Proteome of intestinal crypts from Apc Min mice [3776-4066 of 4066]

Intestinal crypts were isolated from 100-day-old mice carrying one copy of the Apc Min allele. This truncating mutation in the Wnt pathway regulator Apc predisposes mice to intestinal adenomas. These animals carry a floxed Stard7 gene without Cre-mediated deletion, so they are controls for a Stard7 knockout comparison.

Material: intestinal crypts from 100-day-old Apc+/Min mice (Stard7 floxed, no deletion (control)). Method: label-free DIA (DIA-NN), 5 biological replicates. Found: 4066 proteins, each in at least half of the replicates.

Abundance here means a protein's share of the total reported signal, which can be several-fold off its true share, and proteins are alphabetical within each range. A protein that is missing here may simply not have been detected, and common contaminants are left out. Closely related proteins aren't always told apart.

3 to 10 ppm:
RIKEN cDNA 2610301B20 gene (2610301B20Rik); RIKEN cDNA 3110082I17 gene (3110082I17Rik); 4-aminobutyrate aminotransferase, mitochondrial (Abat); Arf-GAP with coiled-coil, ANK repeat and PH domain-containing protein 2 (Acap2); Malonate--CoA ligase ACSF3, mitochondrial (Acsf3); Disintegrin and metalloproteinase domain-containing protein 17 (Adam17); Mitochondrial inner membrane m-AAA protease component AFG3L1 (Afg3l1); Agrin (Agrn); Alpha-methylacyl-CoA racemase (Amacr); Adenomatous polyposis coli protein (Apc); Rho GDP-dissociation inhibitor 2 (Arhgdib); Rho guanine nucleotide exchange factor 2 (Arhgef2); ATPase family AAA domain-containing protein 2 (Atad2); Ataxin-3 (Atxn3); Beta-1,3-galactosyltransferase 6 (B3galt6); BRD4-interacting chromatin-remodeling complex-associated protein (Bicra); Bromodomain PHD finger transcription factor (Bptf); Bromodomain-containing protein 7 (Brd7); Bromodomain and PHD finger-containing protein 3 (Brpf3); Adenylyl cyclase-associated protein 2 (Cap2); N-acetylneuraminate (7)9-O-acetyltransferase (Casd1).
Coiled-coil domain-containing protein 71 (Ccdc71); Coiled-coil domain-containing protein 9 (Ccdc9); Coiled-coil domain-containing protein 91 (Ccdc91); Codanin-1 (Cdan1); Serine/threonine-protein kinase MRCK alpha (Cdc42bpa); Ceramide synthase 4 (Cers4); Cx9C motif-containing protein 4 (Cmc4); Cap-specific mRNA (nucleoside-2'-O-)-methyltransferase 1 (Cmtr1); Calponin-3 (Cnn3); Atypical kinase COQ8B, mitochondrial (Coq8b); Mast cell carboxypeptidase A (Cpa3); Capping protein-inhibiting regulator of actin-like (Cracdl); Rootletin (Crocc); Cleavage stimulation factor subunit 2 tau variant (Cstf2t); DET1- and DDB1-associated protein 1 (Dda1); Epithelial discoidin domain-containing receptor 1 (Ddr1); DnaJ homolog subfamily B member 4 (Dnajb4); DnaJ homolog subfamily C member 9 (Dnajc9); Dipeptidyl peptidase 2 (Dpp7); ER degradation-enhancing alpha-mannosidase-like protein 3 (Edem3); Protein EFR3 homolog A (Efr3a).
Eukaryotic translation initiation factor 1 (Eif1); Elongin-C (Eloc); Band 4.1-like protein 4B (Epb41l4b); Epsin-1 (Epn1); Protein FAM107B (Fam107b); Protein FAM76A (Fam76a); Fibroblast growth factor 1 (Fgf1); Formin-1 (Fmn1); Formin-binding protein 1 (Fnbp1); Fibronectin type-III domain-containing protein 3A (Fndc3a); Forkhead box protein D2 (Foxd2); Gigaxonin (Gan); Guanine deaminase (Gda); Predicted gene 5965 (Gm5965); Glucocorticoid modulatory element-binding protein 2 (Gmeb2); Guanine nucleotide-binding protein-like 3 (Gnl3); Golgi phosphoprotein 3 (Golph3); GRAM domain-containing protein 4 (Gramd4); Glycogen [starch] synthase, muscle (Gys1); Hephaestin (Heph); E3 ubiquitin-protein ligase HERC2 (Herc2).
Homeodomain-only protein (Hopx); Hypoxanthine-guanine phosphoribosyltransferase (Hprt1); Hyccin (Hycc1); Interferon-induced protein with tetratricopeptide repeats 3 (Ifit3); Immunoglobulin kappa variable 4-57 (Igkv4-57); Ig lambda-2 chain C region (Iglc2/Iglc3); Interferon regulatory factor 4 (Irf4); E3 ubiquitin-protein ligase Itchy (Itch); Inter-alpha-trypsin inhibitor heavy chain H2 (Itih2); Integral membrane protein 2B (Itm2b); Transcription factor JunD (Jund); Dyslexia-associated protein KIAA0319-like protein (Kiaa0319l); Leucine carboxyl methyltransferase 1 (Lcmt1); Leukocyte receptor cluster member 9 (Leng9); Galectin-2 (Lgals2); Leucyl-cystinyl aminopeptidase (Lnpep); LRAT domain-containing 1 (Lratd2); Cell growth-regulating nucleolar protein (Lyar); Lysozyme C-2 (Lyz2); Membrane-associated guanylate kinase, WW and PDZ domain-containing protein 1 (Magi1); Microtubule-associated protein 1S (Map1s).
Microtubule-associated protein 2 (Map2); Dual specificity mitogen-activated protein kinase kinase 6 (Map2k6); Mitogen-activated protein kinase kinase kinase kinase 3 (Map4k3); Microtubule-associated serine/threonine-protein kinase 4 (Mast4); Calcium uniporter protein, mitochondrial (Mcu); Mid1-interacting protein 1 (Mid1ip1); M-phase phosphoprotein 6 (Mphosph6); Methylthioribose-1-phosphate isomerase (Mri1); Mucin-4 (Muc4); Mevalonate kinase (Mvk); Max dimerization protein 1 (Mxd1); Myosin-1 (Myh1); Myosin light chain 4 (Myl4); NAD kinase 2, mitochondrial (Nadk2); Neurobeachin-like protein 2 (Nbeal2); Neurocalcin-delta (Ncald); Nuclear cap-binding protein subunit 3 (Ncbp3); Nuclear receptor coactivator 3 (Ncoa3); NADH dehydrogenase [ubiquinone] 1 alpha subcomplex assembly factor 8 (Ndufaf8); NF-kappa-B-repressing factor (Nkrf); Nitric oxide synthase 1 (Nos1).
Nuclear speckle splicing regulatory protein 1 (Nsrp1); Cytosolic Fe-S cluster assembly factor NUBP1 (Nubp1); Platelet-activating factor acetylhydrolase IB subunit alpha2 (Pafah1b2); PRKC apoptosis WT1 regulator protein (Pawr); PHD finger protein 3 (Phf3); Phosphatidylinositol 4-kinase type 2-alpha (Pi4k2a); Phosphatidylinositol 4-kinase beta (Pi4kb); N-fatty-acyl-amino acid synthase/hydrolase PM20D1 (Pm20d1); Protein PML (Pml); DNA-directed RNA polymerase II subunit RPB3 (Polr2c); DNA-directed RNA polymerase III subunit RPC10 (Polr3k); Protoporphyrinogen oxidase (Ppox); Serine/threonine-protein phosphatase 6 regulatory subunit 3 (Ppp6r3); PH and SEC7 domain-containing protein 3 (Psd3); Proteasome subunit beta type-7 (Psmb7); Ras association domain-containing protein 7 (Rassf7); RNA binding protein fox-1 homolog 2 (Rbfox2); Probable RNA-binding protein 19 (Rbm19); RNA-binding protein 4 (Rbm4); Receptor expression-enhancing protein 3 (Reep3); Chaperone Ric-8A (Ric8a).
Ribosomal protein S6 kinase beta-1 (Rps6kb1); Pseudouridylate synthase RPUSD2 (Rpusd2); Histone deacetylase complex subunit SAP30 (Sap30); Sec24-related gene family, member B (S. cerevisiae) (Sec24b); Alpha-1-antitrypsin 1-2 (Serpina1b/Serpina1d); Histone-lysine N-methyltransferase SETD1A (Setd1a); Sideroflexin-2 (Sfxn2); SH3 domain-containing kinase-binding protein 1 (Sh3kbp1); SH3 and PX domain-containing protein 2B (Sh3pxd2b); Protein Shroom2 (Shroom2); Schlafen family member 9 (Slfn9); Structural maintenance of chromosomes protein 1B (Smc1b); Small integral membrane protein 20 (Smim20); Extracellular superoxide dismutase [Cu-Zn] (Sod3); Spectrin beta chain (Sptbn2); Serum response factor-binding protein 1 (Srfbp1); Stomatin (Stom); Dolichyl-diphosphooligosaccharide--protein glycosyltransferase subunit STT3B (Stt3b); Syntaxin-18 (Stx18); Supervillin (Svil); Antigen peptide transporter 1 (Tap1).
Transducin beta-like protein 3 (Tbl3); Protein timeless homolog (Timeless); Transmembrane p24-trafficking protein 7 (Tmed7); TNFAIP3-interacting protein 2 (Tnip2); Apoptosis-stimulating of p53 protein 2 (Tp53bp2); EKC/KEOPS complex subunit Tprkb (Tprkb); Translationally-controlled tumor protein (Tpt1); Trafficking kinesin-binding protein 1 (Trak1); Tripartite motif-containing protein 16 (Trim16); Transcription intermediary factor 1-alpha (Trim24); E3 ubiquitin/ISG15 ligase TRIM25 (Trim25); Thiosulfate sulfurtransferase/rhodanese-like domain-containing protein 3 (Tstd3); E3 ubiquitin-protein ligase UHRF2 (Uhrf2); RING finger protein unkempt homolog (Unk); Regulator of nonsense transcripts 2 (Upf2); USP6 N-terminal-like protein (Usp6nl); Vacuolar protein sorting-associated protein 16 homolog (Vps16); WD repeat-containing protein 44 (Wdr44); AN1-type zinc finger protein 2B (Zfand2b); E3 ubiquitin-protein ligase ZFP91 (Zfp91); Zinc finger protein 583 (Znf583).
Zinc finger protein 703 (Znf703).

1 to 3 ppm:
Activator of basal transcription 1 (Abt1); 1-acyl-sn-glycerol-3-phosphate acyltransferase epsilon (Agpat5); Alkyldihydroxyacetonephosphate synthase, peroxisomal (Agps); Alpha-1,3/1,6-mannosyltransferase ALG2 (Alg2); N-acetylglucosamine-6-phosphate deacetylase (Amdhd2); C->U-editing enzyme APOBEC-1 (Apobec1); AT-rich interactive domain-containing protein 1B (Arid1b); Beta-arrestin-1 (Arrb1); ATP synthase F(0) complex subunit C1, mitochondrial (Atp5mc1); Acetylgalactosaminyl-O-glycosyl-glycoprotein beta-1,3-N-acetylglucosaminyltransferase (B3gnt6); Beta-1,4-galactosyltransferase 3 (B4galt3); BAG family molecular chaperone regulator 1 (Bag1); Bromodomain and WD repeat-containing protein 1 (Brwd1); Coiled-coil domain-containing protein 88B (Ccdc88b); CD82 antigen (Cd82); Cyclin-dependent kinase 19 (Cdk19); Cyclin-dependent kinase 4 (Cdk4); Centrosomal protein of 68 kDa (Cep68); Choline/ethanolaminephosphotransferase 1 (Cept1); Histone lysine acetyltransferase CREBBP (Crebbp); Cysteine-rich protein 2 (Crip2); Beta-catenin-like protein 1 (Ctnnbl1).
NADH-cytochrome b5 reductase 3 (Cyb5r3); Putative hydrolase DDAH2 (Ddah2); DNA damage-binding protein 1 (Ddb1); ATP-dependent RNA helicase DDX54 (Ddx54); Alpha-defensin 9 (Defa9/Defa15); DnaJ homolog subfamily C member 17 (Dnajc17); Dipeptidyl peptidase 4 (Dpp4); Eosinophil cationic protein 2 (Ear2); Very long chain fatty acid elongase 1 (Elovl1); Gamma-enolase (Eno2); Epidermal growth factor receptor substrate 15 (Eps15); Receptor tyrosine-protein kinase erbB-3 (Erbb3); Exonuclease 3'-5' domain-containing protein 2 (Exd2); Acyl-CoA 6-desaturase (Fads2); FERM domain-containing protein 4B (Frmd4b); GRB2-associated-binding protein 1 (Gab1); G-rich sequence factor 1 (Grsf1); Haloacid dehalogenase-like hydrolase domain-containing protein 2 (Hdhd2); High mobility group protein HMGI-C (Hmga2); Zinc finger protein Aiolos (Ikzf3); Interferon regulatory factor 6 (Irf6); Integrin beta-2 (Itgb2).
Tyrosine-protein kinase JAK1 (Jak1); Keratinocyte differentiation factor 1 (Kdf1); Lysine-specific demethylase 6A (Kdm6a); Uncharacterized protein KIAA0513 (Kiaa0513); Protein hinderin (Kiaa1328); LIM and cysteine-rich domains protein 1 (Lmcd1); Dual specificity mitogen-activated protein kinase kinase 7 (Map2k7); Germinal-center associated nuclear protein (Mcm3ap); Mediator of RNA polymerase II transcription subunit 12-like protein (Med12l); Mediator of RNA polymerase II transcription subunit 20 (Med20); CDK-activating kinase assembly factor MAT1 (Mnat1); Protein MON2 homolog (Mon2); Mannose-6-phosphate isomerase (Mpi); Large ribosomal subunit protein mL66 (Mrps18a); Protein NEDD1 (Nedd1); Serine/threonine-protein kinase Nek3 (Nek3); Nardilysin (Nrdc); Inositol polyphosphate 5-phosphatase OCRL (Ocrl); Oxysterol-binding protein-related protein 2 (Osbpl2); 3-oxoacyl-[acyl-carrier-protein] synthase, mitochondrial (Oxsm); Protein mono-ADP-ribosyltransferase PARP9 (Parp9); Protein RRP5 homolog (Pdcd11).
Programmed cell death protein 7 (Pdcd7); CDP-diacylglycerol--glycerol-3-phosphate 3-phosphatidyltransferase, mitochondrial (Pgs1); Phosphorylated adapter RNA export protein (Phax); 1-phosphatidylinositol 4,5-bisphosphate phosphodiesterase (Plcb4); Liprin-beta-1 (Ppfibp1); Protein phosphatase 1 regulatory subunit 12B (Ppp1r12b); Neurabin-2 (Ppp1r9b); 26S proteasome non-ATPase regulatory subunit 12 (Psmd12); Tyrosine-protein phosphatase non-receptor type 12 (Ptpn12); Pumilio homolog 3 (Pum3); Rab11 family-interacting protein 4 (Rab11fip4); Rab-interacting lysosomal protein (Rilp); Ribosomal protein S6 kinase alpha-5 (Rps6ka5); Probable ribosome biogenesis protein RLP24 (Rsl24d1); RWD domain-containing protein 1 (Rwdd1); Splicing regulator SDE2 (Sde2); Sec24-related gene family, member D (S. cerevisiae) (Sec24d); Nucleoporin SEH1 (Seh1l); Swi5-dependent recombination DNA repair protein 1 homolog (Sfr1); SH3 domain-binding protein 5-like (Sh3bp5l); Mitochondrial carnitine/acylcarnitine carrier protein (Slc25a20); Proton myo-inositol cotransporter (Slc2a13).
Mothers against decapentaplegic homolog 3 (Smad3); Transcription factor Sp1 (Sp1); Sequestosome-1 (Sqstm1); Translocon-associated protein subunit gamma (Ssr3); Seminal vesicle secretory protein 6 (Svs6); Trans-Golgi network integral membrane protein 1 (Tgoln1/Tgoln2); Activated CDC42 kinase 1 (Tnk2); Mitochondrial import receptor subunit TOM40 homolog (Tomm40); Tripartite motif-containing protein 2 (Trim2); E3 ubiquitin-protein ligase TRIM41 (Trim41); Terminal uridylyltransferase 4 (Tut4); (E3-independent) E2 ubiquitin-conjugating enzyme UBE2O (Ube2o); Uridine phosphorylase 1 (Upp1); Uracil phosphoribosyltransferase homolog (Uprt); Ubiquitin carboxyl-terminal hydrolase 9X (Usp9x); XIAP-associated factor 1 (Xaf1); Exportin-7 (Xpo7); Zinc finger protein with KRAB and SCAN domains 1 (Zkscan1); Zinc finger protein 330 (Znf330); Zinc finger protein 608 (Znf608).

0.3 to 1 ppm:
Protein Abitram (Abitram); Isoaspartyl peptidase/L-asparaginase (Asrgl1); Collagen alpha-2(I) chain (Col1a2); 2-(3-amino-3-carboxypropyl)histidine synthase subunit 2 (Dph2); Transcription factor E2F4 (E2f4); Fatty acid-binding protein, heart (Fabp3); MARCKS-related protein (Marcksl1); Neutral cholesterol ester hydrolase 1 (Nceh1); Neutral amino acid transporter B(0) (Slc1a5); Steroid receptor RNA activator 1 (Sra1); von Willebrand factor A domain-containing protein 5B2 (Vwa5b2); DBF4-type zinc finger-containing protein 2 homolog (Zdbf2); Zinc finger protein ZPR1 (Zpr1).

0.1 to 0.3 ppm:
5-aminolevulinate synthase, non-specific, mitochondrial (Alas1).